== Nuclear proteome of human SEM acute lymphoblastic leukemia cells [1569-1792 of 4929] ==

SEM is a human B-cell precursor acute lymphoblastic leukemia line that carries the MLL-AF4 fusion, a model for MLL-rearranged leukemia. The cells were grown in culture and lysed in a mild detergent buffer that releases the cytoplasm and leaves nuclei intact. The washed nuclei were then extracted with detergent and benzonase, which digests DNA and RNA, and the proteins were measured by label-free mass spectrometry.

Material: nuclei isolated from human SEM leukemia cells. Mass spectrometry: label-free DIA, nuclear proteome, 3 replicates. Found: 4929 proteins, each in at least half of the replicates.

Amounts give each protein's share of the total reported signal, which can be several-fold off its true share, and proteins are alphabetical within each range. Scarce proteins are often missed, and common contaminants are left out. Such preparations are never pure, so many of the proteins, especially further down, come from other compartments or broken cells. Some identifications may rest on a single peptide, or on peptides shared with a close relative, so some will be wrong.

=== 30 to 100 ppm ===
- ADD3; usual location: cytoplasm and cytoskeleton
- AGPAT2; usual location: endoplasmic reticulum
- AKAP8L; usual location: nucleus and pml body
- ALDH3A2; usual location: microsome membrane and endoplasmic reticulum
- ALDOC
- ANXA11; usual location: cytoplasm and melanosome
- AP1S1; usual location: Golgi and cytoplasmic vesicle membrane
- ARID4A; usual location: nucleus
- ASCC3; usual location: nucleus and cytoplasm
- ATF7IP; usual location: nucleus
- ATM; usual location: nucleus and cytoplasmic vesicle
- BANP; usual location: nucleus and cytoplasm
- BAZ1B; usual location: nucleus
- BCL7A
- BRD7; usual location: nucleus and chromosome
- BUD13; usual location: nucleus
- C1orf167
- C2orf49; usual location: nucleus
- CAP1; usual location: cell membrane
- CAPN1; usual location: cytoplasm and cell membrane
- CCDC97; usual location: nucleus
- CCNB1; usual location: cytoplasm and nucleus
- CCT5; usual location: cytoplasm and cytoskeleton
- CDC16; usual location: cytoplasm and cytoskeleton
- CELF1; usual location: nucleus and cytoplasm
- CEP135; usual location: cytoplasm and cytoskeleton
- CISD2; usual location: endoplasmic reticulum and mitochondrion
- CLINT1; usual location: cytoplasm and perinuclear region
- CNOT10; usual location: cytoplasm and nucleus
- COPS2; usual location: cytoplasm and nucleus
- CYBA; usual location: cell membrane
- DAP3; usual location: mitochondrion
- DCTN1; usual location: cytoplasm and cytoskeleton
- DCTN4; usual location: cytoplasm and cytoskeleton
- DDX41; usual location: nucleus and cytoplasm
- DHX30; usual location: cytoplasm and mitochondrion
- DHX36; usual location: nucleus and cytoplasm
- DHX37; usual location: nucleus and nucleolus
- DHX8; usual location: nucleus
- DLGAP5; usual location: nucleus and cytoplasm
- DOCK10; usual location: nucleus and cytoplasm
- DPY19L1; usual location: endoplasmic reticulum
- DSP; usual location: cell junction and desmosome
- DYNC2LI1; usual location: Golgi and cytoplasm
- DYNLT1; usual location: Golgi and cytoplasm
- ECSIT; usual location: cytoplasm and nucleus
- EHMT2; usual location: nucleus and chromosome
- EIF2B4; usual location: cytoplasm and cytosol
- ELOA; usual location: nucleus
- ELOVL5; usual location: endoplasmic reticulum and cell projection
- EMC8; usual location: endoplasmic reticulum
- EML4; usual location: cytoplasm and cytoskeleton
- EPHA7; usual location: cell membrane
- EPS8; usual location: cytoplasm and cell cortex
- ERCC2; usual location: nucleus and cytoplasm
- ERP29; usual location: endoplasmic reticulum and melanosome
- EXOSC5; usual location: nucleus and nucleolus
- EXOSC7; usual location: nucleus and nucleolus
- EXOSC8; usual location: cytoplasm and nucleus
- FAF2; usual location: cytoplasm and lipid droplet
- FAM50A; usual location: nucleus
- FNBP4
- GATD1; usual location: secreted and early endosome
- GIGYF2
- GK; usual location: mitochondrion and nucleus
- GMEB1; usual location: nucleus and cytoplasm
- GNB2; usual location: cytoplasm and perinuclear region
- GNL3L; usual location: nucleus and nucleolus
- GRK6; usual location: membrane
- GTF3C4; usual location: nucleus
- GTF3C5; usual location: nucleus
- HSD17B8; usual location: mitochondrion
- HSPH1; usual location: cytoplasm
- INTS10; usual location: nucleus
- INTS14; usual location: nucleus
- IPO7; usual location: cytoplasm and nucleus
- KANSL3; usual location: nucleus and mitochondrion
- KDM4A; usual location: nucleus
- LARP1; usual location: cytoplasm and cytoplasmic granule
- LENG1
- LIMA1; usual location: cytoplasm and cell junction
- LIN9; usual location: nucleus and nucleoplasm
- LRRC47
- LSM12; usual location: cytoplasm
- MAD2L2; usual location: nucleus and cytoplasm
- MAP1S; usual location: nucleus and cytoplasm
- MED16; usual location: nucleus
- MED23; usual location: nucleus
- METTL13; usual location: cytoplasm and nucleus
- MGAT1; usual location: Golgi and cytoplasm
- MIDEAS; usual location: nucleus
- MIX23
- MKKS; usual location: cytoplasm and cytoskeleton
- MMGT1; usual location: endoplasmic reticulum and Golgi
- MMTAG2
- MNAT1; usual location: nucleus
- MRPL1; usual location: mitochondrion
- MRPL15; usual location: mitochondrion
- MRPL19; usual location: mitochondrion
- MRPL3; usual location: mitochondrion
- MRPL38; usual location: mitochondrion
- MRPS26; usual location: mitochondrion
- MRPS7; usual location: mitochondrion
- MT-ND4; usual location: mitochondrion
- MTFP1; usual location: mitochondrion
- MTPAP; usual location: cytoplasm and mitochondrion
- MYO9B; usual location: cytoplasm and cell cortex
- NAA10; usual location: cytoplasm and nucleus
- NAA15; usual location: cytoplasm and nucleus
- NAT10; usual location: nucleus and nucleolus
- NCAPG2; usual location: nucleus
- NCOR1; usual location: nucleus
- NDE1; usual location: cytoplasm and cytoskeleton
- NDUFA1; usual location: mitochondrion
- NFRKB; usual location: nucleus
- NOL11; usual location: nucleus and nucleolus
- NOM1; usual location: nucleus and nucleolus
- NR2C1; usual location: nucleus and pml body
- OARD1; usual location: nucleus and nucleoplasm
- OLA1; usual location: cytoplasm and nucleus
- ORC3; usual location: nucleus and chromosome
- P3H1; usual location: endoplasmic reticulum and secreted
- PACSIN2; usual location: cytoplasm and cytoskeleton
- PAICS
- PAPOLG; usual location: nucleus
- PAWR; usual location: cytoplasm and nucleus
- PCIF1; usual location: nucleus
- PDK1; usual location: mitochondrion
- PEX11B; usual location: peroxisome
- PFDN1
- PHF19; usual location: nucleus
- PIAS4; usual location: nucleus and pml body
- PIK3CD; usual location: cytoplasm
- PLK1; usual location: nucleus and chromosome
- PML; usual location: nucleus and nucleoplasm
- PNISR; usual location: nucleus
- POLA1; usual location: nucleus and cytoplasm
- POLR1A; usual location: nucleus and nucleolus
- POLR1C; usual location: nucleus and nucleolus
- POLR1D
- POLR2D; usual location: nucleus
- POLR2I; usual location: nucleus and nucleolus
- PPIF; usual location: mitochondrion
- PRKRIP1; usual location: nucleus and nucleolus
- PTMA; usual location: nucleus
- PTPN12; usual location: cytoplasm and cell junction
- PTPN2; usual location: endoplasmic reticulum and nucleus
- PURA; usual location: nucleus
- PUS1; usual location: mitochondrion and nucleus
- PXK; usual location: cytoplasm and cell membrane
- QPCTL; usual location: Golgi
- RAB34
- RAD18; usual location: nucleus and cytoplasm
- RALA; usual location: cell membrane and cleavage furrow
- RANBP1
- RBM45; usual location: cytoplasm and nucleus
- RBM6; usual location: nucleus
- RBX1; usual location: cytoplasm and nucleus
- RDX; usual location: cell membrane and cytoplasm
- RHOT2; usual location: mitochondrion
- RP2; usual location: cell membrane and cell projection
- RPAP3
- RPL12; usual location: cytoplasm
- RPL29; usual location: cytoplasm
- RPL30; usual location: cytoplasm
- SAMD9; usual location: cytoplasm
- SAMHD1; usual location: nucleus and chromosome
- SART3; usual location: nucleus and nucleoplasm
- SCFD1; usual location: cytoplasm and endoplasmic reticulum
- SFXN2; usual location: mitochondrion
- SH2D3C; usual location: cytoplasm and cell membrane
- SIRT5; usual location: mitochondrion and cytoplasm
- SLC25A22; usual location: mitochondrion
- SLC25A40; usual location: mitochondrion
- SLC30A7; usual location: Golgi and cytoplasmic vesicle
- SLU7; usual location: nucleus and cytoplasm
- SORBS1; usual location: cell junction and adherens junction
- SP140L
- SPEN; usual location: nucleus
- SPINDOC; usual location: nucleus and chromosome
- SPN; usual location: membrane and cell projection
- SRFBP1; usual location: cytoplasm and perinuclear region
- STK26; usual location: cytoplasm and Golgi
- STOM; usual location: cell membrane and cytoplasm
- STX7; usual location: early endosome membrane
- SURF1; usual location: mitochondrion
- SYK; usual location: cell membrane and cytoplasm
- TAF3; usual location: nucleus
- TAF4; usual location: nucleus
- TAOK3; usual location: cytoplasm and cell membrane
- TDP1; usual location: nucleus and cytoplasm
- TFCP2; usual location: nucleus
- THOC1; usual location: nucleus and nucleoplasm
- THOC6; usual location: nucleus
- TIMM22; usual location: mitochondrion
- TIMM9; usual location: mitochondrion
- TLK2; usual location: nucleus and nucleoplasm
- TMCO1; usual location: endoplasmic reticulum and Golgi
- TOMM7; usual location: mitochondrion
- TONSL; usual location: nucleus and chromosome
- TPP1; usual location: lysosome and melanosome
- TRIM24; usual location: nucleus and cytoplasm
- TRMT10C; usual location: mitochondrion
- TSFM; usual location: mitochondrion
- TSSC4; usual location: nucleus and cytoplasm
- UBXN4; usual location: endoplasmic reticulum and nucleus
- UFD1; usual location: nucleus and cytoplasm
- UPF2; usual location: cytoplasm and perinuclear region
- USP10; usual location: cytoplasm and nucleus
- VPS11; usual location: endosome and late endosome membrane
- VPS13D
- VPS36; usual location: cytoplasm and endosome
- VPS39; usual location: cytoplasm and lysosome
- WASHC4; usual location: early endosome
- WDR11; usual location: cytoplasm and cytoskeleton
- WWP2; usual location: nucleus
- YJU2; usual location: nucleus
- YTHDC1; usual location: nucleus
- ZBTB40; usual location: nucleus
- ZC3HAV1L
- ZC3HC1; usual location: nucleus
- ZNF512; usual location: nucleus
- ZNF787; usual location: nucleus
- ZYX; usual location: cytoplasm and cytoskeleton